**ruvA Holliday junction branch migration complex subunit RuvA, Pseudomonas putida**

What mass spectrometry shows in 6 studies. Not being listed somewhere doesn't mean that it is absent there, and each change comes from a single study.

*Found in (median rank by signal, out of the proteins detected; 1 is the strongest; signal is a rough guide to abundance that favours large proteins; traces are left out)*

- cultured cells; rank 1400 of 2600 (5 studies, 1200 to 1600)

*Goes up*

- Pseudomonas putida KT2440 CRISPRi strains engineered for isoprenol production; CRISPRi PP_0368+PP_0751+PP_0812 vs control strain: 4.3x (n=3)
- Pseudomonas putida KT2440 CRISPRi strains engineered for isoprenol production; CRISPRi PP_0368+PP_0751+PP_0813 vs control strain: 3.8x (n=3)
- Pseudomonas putida KT2440 CRISPRi strains engineered for isoprenol production; CRISPRi PP_0368+PP_0751+PP_4189 vs control strain: 4x (n=3)
- Pseudomonas putida KT2440 CRISPRi strains engineered for isoprenol production; CRISPRi PP_0368+PP_0812+PP_0813+PP_0815 vs control strain: 4.3x (n=3); this study has 7 more such comparisons

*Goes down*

- Pseudomonas putida KT2440 engineered strain 2595; 48 h vs 8 h in deepwell plates: quantified only in deepwell 8 h (n=3)